**secG (Protein-export membrane protein SecG) in Pseudomonas aeruginosa**

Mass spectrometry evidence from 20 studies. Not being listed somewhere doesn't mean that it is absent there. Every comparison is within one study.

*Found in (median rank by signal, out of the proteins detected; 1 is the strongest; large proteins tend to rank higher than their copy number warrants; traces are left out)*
* intracellular in epithelial cells (Pseudomonas aeruginosa with Homo sapiens)  no. 280 of 4200 (1 study)
* cultured cells  no. 860 of 2800 (14 studies, middle half 660 to 1200)
* cultured cells (Pseudomonas aeruginosa with Achromobacter xylosoxidans)  no. 590 of 840 (1 study)
* cultured cells (Pseudomonas aeruginosa with Pseudomonas phage phiKZ)  no. 1500 of 3000 (2 studies, 860 to 2100)
* cultured cells (Pseudomonas aeruginosa with Pseudomonas phage WCHPA-P1)  no. 2300 of 3400 (1 study)

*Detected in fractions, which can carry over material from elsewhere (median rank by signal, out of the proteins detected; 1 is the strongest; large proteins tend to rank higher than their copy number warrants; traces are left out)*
* cultured cells, extracellular vesicles  no. 160 of 1500 (2 studies, 140 to 180)
* cultured cells, membranes  no. 490 of 3600 (1 study)
* cultured cells, soluble fraction  no. 420 of 2200 (1 study)

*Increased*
* Pseudomonas aeruginosa clinical isolate LESB58 grown in cation-adjusted Mueller-Hinton broth; carbenicillin (4 h) vs untreated 4 h control: 1.8-fold (n=4)
* Pseudomonas aeruginosa UCBPP-PA14 cells in MOPS minimal medium; nutrient-replete growth vs 48 h nitrogen starvation: 2.2-fold (n=4)

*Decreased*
* Pseudomonas aeruginosa clinical isolate LESB58 grown in cation-adjusted Mueller-Hinton broth; hydrogen peroxide (2 h) vs untreated 2 h control: 1.6-fold (n=4)
* Pseudomonas aeruginosa PAO1 cells; 10 µM D3 vs DMSO: 1.8-fold (n=4)